TG 22:4_32:2

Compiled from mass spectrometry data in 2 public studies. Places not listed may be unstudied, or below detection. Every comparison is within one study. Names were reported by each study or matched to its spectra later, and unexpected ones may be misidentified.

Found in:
blood plasma (Homo sapiens) — 1 study
liver (Mus musculus) — 1 study
liver tumor (Mus musculus) — 1 study

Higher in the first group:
liver of adult male C57BL/6N mice | high fat diet vs control diet, both PBS injected | 5.2x (n=4)